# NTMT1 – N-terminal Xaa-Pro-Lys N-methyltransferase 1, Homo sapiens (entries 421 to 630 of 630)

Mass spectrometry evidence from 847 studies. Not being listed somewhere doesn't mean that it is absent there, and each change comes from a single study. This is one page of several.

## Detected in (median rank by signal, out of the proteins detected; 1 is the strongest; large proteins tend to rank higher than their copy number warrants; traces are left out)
• SK-N-SH cells (Homo sapiens with Severe acute respiratory syndrome coronavirus 2) — #3000 of 4600 (1 study)
• H4 cells — #3100 of 5100 (1 study)
• RH36 cells — #2900 of 4300 (1 study)
• BT-20 cells — #3400 of 6000 (2 studies, 1500 to 5300)
• IGROV1 cells — #3200 of 5200 (1 study)
• ML-2 cells — #3400 of 5800 (1 study)
• LP-1 cells — #4000 of 8100 (1 study)
• HFFF-TERT fibroblasts (Homo sapiens with Human betaherpesvirus 5) — #3900 of 7800 (1 study)
• HEL92.1.7 cells — #3400 of 5800 (1 study)
• Merkel cell carcinoma xenograft tumor (Homo sapiens with Mus musculus) — #4600 of 11000 (1 study)
• Caco-2 cells (Homo sapiens with Severe acute respiratory syndrome coronavirus 2) — #3100 of 4900 (3 studies, 2000 to 3500)
• U1 cells (Homo sapiens with Human immunodeficiency virus 1) — #3600 of 6400 (1 study)
• VCaP cells — #3500 of 6300 (2 studies, 3400 to 3700)
• induced hepatocytes — #3400 of 5900 (1 study)
• RS4;11 cells — #3400 of 5800 (1 study)
• KBM-7 cells — #3900 of 7500 (1 study)
• SKM-1 cells — #3500 of 6000 (1 study)
• NIH:OVCAR-3 cells — #3200 of 4900 (1 study)
• SKOV3-IP1 cells — #3600 of 6300 (1 study)
• liver — #3200 of 5000 (10 studies, middle half 2800 to 3400)
• head and neck squamous cell carcinoma tumor — #4300 of 9200 (1 study)
• U-937 cells — #3500 of 5800 (5 studies, 1400 to 3800)
• OCI-Ly1 cells — #4000 of 7900 (1 study)
• KG-1a cells — #3500 of 6000 (1 study)
• THP-1 cells (Homo sapiens with Semliki Forest virus) — #3200 of 4900 (1 study)
• stem cell-derived cerebral organoids — #3400 of 5600 (1 study)
• Calu-3 cells — #3900 of 7400 (2 studies, 3000 to 4900)
• hESC-derived organoids — #3900 of 7200 (1 study)
• iPSC-derived microglia — #3800 of 6700 (2 studies, 3000 to 4500)
• osteosarcoma cells — #3900 of 7100 (1 study)
• iPSC-derived macrophages — #4400 of 9100 (1 study)
• cultured cancer cells — #4200 of 8300 (1 study)
• lung tumor — #3500 of 5700 (2 studies, 3300 to 3700)
• esophagus — #3600 of 6000 (1 study)
• NCI-H292 cells — #3600 of 6000 (1 study)
• jejunal enterocytes — #3600 of 6200 (1 study)
• embryoid bodies — #3900 of 7200 (1 study)
• AsPC-1 cells — #3400 of 5300 (2 studies, 2500 to 4200)
• enteroids — #3700 of 6300 (1 study)
• Caco-2 cells — #3400 of 5200 (5 studies, 1300 to 3700)
• MFM223 and MDA-MB-231 cells — #3900 of 6900 (1 study)
• 143B cells — #3100 of 4500 (1 study)
• Kasumi-1 cells — #3300 of 5000 (2 studies, 2700 to 3900)
• D283 Med cells — #4600 of 9600 (1 study)
• EOL-1 cells — #3600 of 5900 (1 study)
• liver sinusoidal endothelial cells — #3900 of 6800 (1 study)
• synovial fibroblasts — #3600 of 6000 (1 study)
• kidney tubulointerstitium — #3900 of 6800 (1 study)
• A549 cells (Homo sapiens with Severe acute respiratory syndrome coronavirus 2) — #3700 of 6000 (2 studies, 2500 to 4900)
• naive T cells — #3500 of 5400 (1 study)
• ARPE-19 cells — #4300 of 8300 (1 study)
• lung — #4500 of 8800 (3 studies, 2600 to 5100)
• iPSC-derived neural cells — #4400 of 8300 (1 study)
• bronchial epithelial cells — #3600 of 5500 (1 study)
• NCI-H660 cells — #4700 of 9500 (1 study)
• transplanted colon organoids — #4000 of 6700 (1 study)
• bone marrow mesenchymal stem cells — #4100 of 7100 (1 study)
• colon organoids — #4300 of 7500 (1 study)
• HFFF-TERT fibroblasts — #4100 of 6900 (2 studies, 3800 to 4400)
• prefrontal cortex — #4600 of 8500 (1 study)
• luminal progenitor cells — #3800 of 5800 (1 study)
• CD8+ CAR-T cells — #4000 of 6400 (1 study)
• Calu-3 cells (Homo sapiens with Severe acute respiratory syndrome coronavirus 2) — #4300 of 7400 (3 studies, 3100 to 4600)
• HFFF-TERT fibroblasts (Homo sapiens with Vaccinia virus) — #4200 of 6900 (2 studies, 4000 to 4500)
• COR-L24 cells — #4700 of 8500 (1 study)
• differentiated neural progenitor cells — #3900 of 5900 (1 study)
• urothelial cells — #4400 of 7500 (1 study)
• urothelial cells (Homo sapiens with BK polyomavirus) — #4400 of 7500 (1 study)
• A549 cells (Homo sapiens with Simian adenovirus Y25 with Severe acute respiratory syndrome coronavirus 2) — #4100 of 6400 (1 study)
• PL-21 cells — #3900 of 5700 (1 study)
• patient-derived tumoroids — #4200 of 6600 (1 study)
• KCNR cells — #4900 of 8700 (1 study)
• A549-hACE2 cells (Homo sapiens with Severe acute respiratory syndrome coronavirus 2) — #4300 of 6700 (1 study)
• iPSC-derived neuronal cells — #4600 of 7600 (1 study)
• NCI-H1568 cells — #4500 of 7200 (1 study)
• mesangial cells — #4400 of 6800 (1 study)
• A549-hACE2 cells — #4300 of 6700 (1 study)
• thoracic aorta — #4400 of 6800 (1 study)
• giant cell tumor of bone cells — #4500 of 7000 (1 study)
• Huh7 cells (Homo sapiens with SARS coronavirus) — #4300 of 6500 (1 study)
• renal proximal tubular epithelial cells (Homo sapiens with BK polyomavirus) — #4700 of 7500 (1 study)
• kidney cortex — #4300 of 6200 (1 study)
• prostate cancer organoids — #4700 of 7100 (1 study)
• TT cells — #5000 of 8100 (1 study)
• mammary xenograft tumor (Homo sapiens with Mus musculus) — #5000 of 8300 (1 study)
• cervical squamous cell carcinoma cells — #4400 of 6300 (1 study)
• KYSE-270 cells — #5100 of 8300 (1 study)
• renal proximal tubular epithelial cells — #4900 of 7500 (1 study)
• fibroblasts (Homo sapiens with Human betaherpesvirus 5) — #4700 of 6900 (1 study)
• liver metastasis — #4800 of 7000 (1 study)
• SEM cells — #5300 of 8100 (1 study)
• Mast97 cells — #5700 of 8700 (1 study)

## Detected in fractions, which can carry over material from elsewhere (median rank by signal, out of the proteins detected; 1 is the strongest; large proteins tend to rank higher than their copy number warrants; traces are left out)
• iPSC-derived motor neurons, synaptosomes — #620 of 3300 (1 study)
• IMR-90 cells, soluble fraction — #970 of 7100 (1 study)
• HEK293F cells, cytoplasm — #910 of 5700 (1 study)
• neuroblastoma xenograft, plasma membrane — #840 of 4300 (1 study)
• MDA-MB-231 cells, cytosol — #1000 of 4200 (1 study)

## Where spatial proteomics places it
• cytosol (UniProt gives nucleus) — U2OS cells, Flp-In 293 cells, HEK293 cells, SGBS adipocytes, SGBS preadipocytes, iNeurons, HaCaT cells, iPSC-CMs, CFBE41o- cells

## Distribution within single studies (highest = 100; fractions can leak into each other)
• BT-549 cells 100, MCF7 cells 96, LCC2 cells 72, SK-BR-3 cells 70, down to HCC70 cells 47
• BT-549 cells 100, HCC1937 cells 83, HCC2157 cells 81, MDA-MB-231 cells 64, down to MDA-MB-453 cells 48
• SQ20B cells 100, SCC61 cells 19, JSQ-3 cells 18
• RKO cells 100, induced pluripotent stem cells 38, HT-29 cells 36
• HL-60 cells 100, OCI-AML2 cells 89, UT-7 cells 88, SIG-M5 cells 84, down to ME-1 cells 20
• G-361 cells 100, A375 cells 77, SH-4 cells 59, SK-MEL-3 cells 51, down to SK-MEL-1 cells 31
• HuH-6 cells 100, Hep3B cells 86, SNU-182 cells 82, HLE cells 77, down to SNU-387 cells 26
• K562 cells 100, NCI-H1975 cells 88, SK-MEL-147 cells 74, MCF7 cells 73, down to A431 cells 34
• MIA PaCa-2 cells 100, HPAC cells 66, SW1990 cells 47, PANC-1 cells 39, down to Panc 10.05 cells 25
• K562 cells 100, RKO cells 48, MCF7 cells 28, HEK293 cells 26, down to A549 cells 6
• PH5CH-LTm cells 100, Huh-6 cells 94, Hep3B cells 81, SNU-182 cells 77, down to SNU-387 cells 25
• K562 cells 100, NOMO-1 cells 58, MOLM-16 cells 38
• BT-549 cells 100, MDA-MB-231 cells 26, MCF10A cells 10

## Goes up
• PeS-9 (4 µM, 48 h) vs DMSO vehicle [human 22Rv1 prostate cancer cells]: 1.8× (n=3)
• adrenocortical tumour vs normal adrenal tissue [adrenal gland tissue from children]: 2.1× (n=32)
• EBV infection (2 days) vs uninfected [primary B cells isolated from human peripheral blood and cultured]: 1.4× (n=3)
• EBV infection (4 days) vs uninfected [primary B cells isolated from human peripheral blood and cultured]: 2.2× (n=3)
• EBV infection (7 days) vs uninfected [primary B cells isolated from human peripheral blood and cultured]: 2.1× (n=3)
• EBV infection (14 days) vs uninfected [primary B cells isolated from human peripheral blood and cultured]: 1.8× (n=3)
• EBV infection (28 days) vs uninfected [primary B cells isolated from human peripheral blood and cultured]: 1.6× (n=3)
• metabolite adjuvants vs without adjuvants [human BE(2)-C neuroblastoma cells]: 1.6× (n=3)
• triple-negative breast tumor vs matched adjacent non-tumor tissue [surgically resected breast tissue from patients with triple-negative breast cancer]: 2.3× (n=9)
• BT-549 triple-negative breast cancer cells vs non-tumorigenic MCF-10A cells [human BT-549 breast cancer cells vs human MCF-10A breast epithelial cells]: 11× (n=9)
• 3D culture vs 2D culture [human C3A hepatocellular carcinoma cells]: 3.2× (n=3)
• SARS-CoV-2 infection (24 h) vs mock [human Calu-3 cells]: 1.6× (n=3)
• 48 h after BCR stimulation vs before stimulation [primary chronic lymphocytic leukemia B cells from peripheral blood of patients, cultured ex vivo]: 1.8× (n=6)
• colorectal cancer tumor vs adjacent normal tissue [colon tissue from colorectal cancer patients]: 1.6× (n=45)
• CSC-enriched spheroids in serum-free 3D culture vs adherent parental cells in serum-containing medium [human HCT116 colorectal cancer cells]: 1.5× (n=3)
• heat shock vs control [crude chromatin fraction of human HEK293 cells]: 2× (n=3)
• heat shock followed by recovery vs control [crude chromatin fraction of human HEK293 cells]: 2× (n=3)
• HNF4A DNA-binding domain deletion vs wild type, at day 9 [hepatic progenitor cells (day 9 of differentiation) derived from human embryonic stem cells]: 1.6× (n=4)
• HNF4A SUMO consensus motif mutant (K365R, D367A) vs wild type, at day 9 [hepatic progenitor cells (day 9 of differentiation) derived from human embryonic stem cells]: 1.6× (n=4)
• day 3 vs day 0 of doxycycline-induced NGN3 differentiation [human NGN3-inducible iPSC-derived neurons (NGN3m line) differentiated in culture]: 1.8× (n=3)
• RUNX1 depletion vs control [RNA-crosslinked protein interphase (OOPS) from human KU812 cells]: 1.6× (n=3)
• tamoxifen-resistant (TAMR) vs parental, both serum-starved and unstimulated [human MCF7 breast cancer cells]: 1.8× (n=3)
• MDA-MB-231 triple-negative breast cancer cells vs non-tumorigenic MCF-10A cells [human MDA-MB-231 breast cancer cells vs human MCF-10A breast epithelial cells]: 2.7× (n=9)
• formalin-fixed paraffin-embedded vs fresh frozen preservation [WHO grade I meningioma tumour tissue from patients]: 2.3× (n=8)
• extracellular ORF8 (12 h) vs mock [human monocyte-derived M1 macrophages (M-CSF differentiated, then LPS and IFN-γ for 2 days)]: 1.6× (n=3)
• day 10 vs day 1 of differentiation, with IGF1 [primary human myotubes differentiated in culture from skeletal muscle myoblasts in serum-free medium]: 2× (n=4)
• 48 h after enzymatic dissociation vs undissociated monolayer [human induced pluripotent stem cell-derived retinal pigment epithelium monolayers]: 1.4× (n=3)
• chronic vs acute stimulation at day 8 [in vitro stimulated primary human T cells]: 1.6× (n=3)

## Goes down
• CR-1-31-B (10 nM, 36 h) vs DMSO [human A375 melanoma cells]: 1.5× (n=4)
• RTCB knockout vs non-targeting control, both pre-treated with interferon alpha [human A549 lung adenocarcinoma cells pre-treated with interferon alpha]: 1.9× (n=4)
• term vs second trimester gestation [extracellular vesicles isolated from human amniotic fluid]: 2.6× (n=6)
• SARS-CoV infection vs mock, both vehicle-treated [primary normal human bronchial epithelial cells (NHBE) grown in culture]: 1.7× (n=6)
• SARS-CoV-2 infection vs mock, both vehicle-treated [primary normal human bronchial epithelial cells (NHBE) grown in culture]: 1.6× (n=6)
• neurons vs neural progenitor cells [cortical neurons differentiated from human induced pluripotent stem cells vs neural progenitor cells differentiated from human induced pluripotent stem cells]: 1.7× (n=6)
• Plasmax vs DMEM culture medium [human CRL-1620 brain cancer cells]: quantified only in DMEM (n=3)
• Plasmax vs EMEM culture medium [human CRL-1620 brain cancer cells]: quantified only in EMEM (n=3)
• 30 days of differentiation vs undifferentiated stem cells [human neocortex-derived neuroepithelial stem cell cultures]: 2.2× (n=3)
• 60 days of differentiation vs undifferentiated stem cells [human neocortex-derived neuroepithelial stem cell cultures]: 2.7× (n=3)
• 90 days of differentiation vs undifferentiated stem cells [human neocortex-derived neuroepithelial stem cell cultures]: 2.3× (n=3)
• 120 days of differentiation vs undifferentiated stem cells [human neocortex-derived neuroepithelial stem cell cultures]: 2.5× (n=2)
• polychromatophilic stage vs late basophilic stage [FACS-sorted erythroid cells from in vitro differentiation of human CD34+ hematopoietic stem and progenitor cells]: 1.6× (n=4)
• NUP58 hypomorphic mutant clones vs empty vector control, both early passage [human HAP1 cells]: 1.3× (n=3)
• MRPS27 knockout vs wild type [human HEK293 cells]: 1.6× (n=4)
• chronic heat stress 39 °C for 1 day vs 37 °C, wild type [human HEK293T cells]: 1.7× (n=3)
• chronic heat stress 39 °C for 4 days vs 37 °C, wild type [human HEK293T cells]: 1.7× (n=3)
• chronic heat stress 39 °C for 4 days vs 37 °C, Hsp90α knockout [human HEK293T cells]: 1.8× (n=3)
• chronic heat stress 39 °C for 4 days vs 37 °C, Hsp90β knockout [human HEK293T cells]: 1.7× (n=3)
• day 12 of hepatogenic differentiation vs day 0 undifferentiated [human induced pluripotent stem cells undergoing hepatogenic differentiation]: 2.6× (n=4)
• day 12 of HC3X differentiation vs day 0 undifferentiated [human induced pluripotent stem cells undergoing hepatogenic differentiation]: 2.4× (n=4)
• day 20 of HC3X differentiation vs day 0 undifferentiated [human induced pluripotent stem cells undergoing hepatogenic differentiation]: 2.5× (n=4)
• simvastatin (25 µM, 48 h) vs vehicle control [human HepG2 cells]: 2.1× (n=3, technical repeats)
• HK83 Δtle5 Δglh vs wild-type HK83, both with A. actinomycetemcomitans JP2 [immortalized human gingival keratinocyte HGEK-16 cells]: 2.2× (n=6)
• Torin2 (24 h) vs DMSO [human HMC3 microglial cells]: 1.7× (n=3)
• day 7 vs day 0 of differentiation [human imBMEP-A immortalized bone marrow erythroid progenitor cells]: 7.1× (n=8)
• serum starvation (0.01% FBS, 1 day) vs complete medium [proliferative early-passage human IMR90 lung fibroblasts]: 1.5× (n=3)
• day 7 of neuronal induction vs undifferentiated iPSCs [human iPSC-derived cells carrying doxycycline-inducible NGN2, cultured feeder-free]: 1.8× (n=3)
• day 14 of neuronal induction vs undifferentiated iPSCs [human iPSC-derived cells carrying doxycycline-inducible NGN2, cultured feeder-free]: 2.6× (n=3)
• day 5 vs day 3 of doxycycline-induced NGN3 differentiation [human NGN3-inducible iPSC-derived neurons (NGN3m line) differentiated in culture]: 2.1× (n=3)
• day 7 of differentiation vs day 0 iPSCs [human Ff-I01 iPSCs differentiated into hepatocyte-like cells in 2D culture]: 1.4× (n=3)
• day 9 of differentiation vs day 0 iPSCs [human Ff-I01 iPSCs differentiated into hepatocyte-like cells in 2D culture]: 1.4× (n=3)
• day 11 of differentiation vs day 0 iPSCs [human Ff-I01 iPSCs differentiated into hepatocyte-like cells in 2D culture]: 2.3× (n=3)
• day 13 of differentiation vs day 0 iPSCs [human Ff-I01 iPSCs differentiated into hepatocyte-like cells in 2D culture]: 3× (n=3); this study has 2 more such comparisons
• apical-out suspension culture vs Matrigel culture, both in differentiation medium for 6 days [human jejunal enteroids derived from adult stem cells]: 3.2× (n=4)
• PMA vs untreated, in SNORD98-inactivated cells [human K562 cells with SNORD98 gene inactivated]: 1.5× (n=4)
• PMA vs untreated, in SNORD91A-inactivated cells [human K562 cells with SNORD91A gene inactivated]: 1.5× (n=4)
• apalutamide-resistant vs parental [human LNCaP prostate cancer cells grown as 3D organoids in matrix]: quantified only in Parental 3D (n=4)
• day 15 of differentiation vs day 0, wild type [human LUHMES cells differentiated towards neurons in culture]: 1.8× (n=3)
• palbociclib (7 days) vs DMSO [serum-free culture medium of human MDA-MB-231 breast cancer cells]: 1.3× (n=3)
• Plasmax vs DMEM culture medium [human MDA-MB-231BR breast cancer cells]: quantified only in DMEM (n=3)
• E14 (1 µM, 18 h) vs DMSO [human MM.1S multiple myeloma cells]: 1.6× (n=4)
• ALKAL2 with lorlatinib vs ALKAL2 alone, 24 h [human NB1 neuroblastoma cells]: 1.4× (n=2)
• day 21 neural stem cells vs day 0 iPSCs [3D neural stem cell spheroids derived from human SBAD2 iPSCs by neural induction vs human SBAD2 induced pluripotent stem cells]: 1.5× (n=5)
• PC3 prostate cancer cells vs benign RWPE-1 cells, both in MEM [human PC3 prostate cancer cells vs human RWPE-1 benign prostate epithelial cells]: 1.5× (n=3)
• day 8 vs day 0 of neuronal induction, 2D culture [human ReNcell neural stem cells differentiated into neurons]: 1.7× (n=2)
• day 18 vs day 0 of neuronal induction, 2D culture [human ReNcell neural stem cells differentiated into neurons]: 1.7× (n=2)
• retinoic acid (7 days) vs vehicle [human SH-SY5Y neuroblastoma cells]: 1.6× (n=3)
• retinoic acid in 10% FBS for 6 days vs undifferentiated [human SH-SY5Y neuroblastoma cells]: 1.5× (n=3)
• retinoic acid then retinoic acid plus TPA in 10% FBS for 6 days vs undifferentiated [human SH-SY5Y neuroblastoma cells]: 1.7× (n=3)
• oxaliplatin vs untreated, both with OGT knockdown [human SW620 colorectal cancer cells]: 2.5× (n=3)
• hypospermatogenesis vs obstructive azoospermia with normal spermatogenesis [formalin-fixed paraffin-embedded testis biopsies from men with azoospermia]: 1.7× (n=9)
• Sertoli cell only syndrome vs obstructive azoospermia with normal spermatogenesis [formalin-fixed paraffin-embedded testis biopsies from men with azoospermia]: 2.8× (n=9)
• 2% DMSO vs N2B27 medium without DMSO [human naive pluripotent stem cells differentiated in 2D culture toward trophectoderm]: 1.5×
• prostratin vs untreated [human U1 promonocytic cells latently infected with HIV-1]: 1.3× (n=3)
• temozolomide for 6 days vs untreated [human U251 glioblastoma cells under continuous temozolomide treatment]: 3.1× (n=5)

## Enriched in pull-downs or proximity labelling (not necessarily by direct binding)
• APEX2-HspB2 with equimolar HspB3 vs APEX2-NLS control [streptavidin pull-downs of biotinylated proteins from human HEK293T cells]: 3.2× (n=2)
• ERα BAR vs no-primary-antibody control [BAR pull-downs from human MCF7 cells]: 2.7× (n=3)
• GFP-VPS4a pull-down vs GFP control pull-down [anti-GFP pull-downs from human U2OS cells]: quantified only in VPS4a bait (n=3)

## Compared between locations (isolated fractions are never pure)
• nucleus vs cytosol, resting cells [Homo sapiens CD4+ T cells]: 3.9× lower (n=3)
• membrane/organelle fraction vs cytosol, resting cells [Homo sapiens CD4+ T cells]: 3.7× lower (n=3)
• foreskin fibroblasts vs H9 embryonic stem cells [Homo sapiens]: 1.3× higher (n=3)
• immortalized HCMEC/D3 cells vs primary HBMVEC [Homo sapiens]: 1.7× higher (n=3)
• nuclear fraction vs cytoplasmic fraction [Homo sapiens HEK293F cells]: 2.7× lower (n=4)
• microsomes vs cell lysate [human HEK293T cells expressing cleavable epitope-tagged REEP5]: 1.6× lower (n=3)
• Huh-7 Lunet hepatoma cells vs HEK293 cells [Homo sapiens]: 1.7× lower (n=4)
• nucleus vs cytosol [human neural stem cells]: 1.6× lower (n=4)
• hSYN1::dTomato+ neurons vs SOX2::EGFP+ progenitors at day 40 [Homo sapiens]: 1.4× lower (n=3)
• hSYN1::dTomato+ neurons vs SOX2::EGFP+ progenitors at day 120 [Homo sapiens]: 1.3× lower (n=3)
• RKO cells vs iPSCs [Homo sapiens]: 2.7× higher (n=3)
• extracellular vesicles vs whole cell lysate [Homo sapiens trophectoderm stem cells]: 1.6× higher (n=6)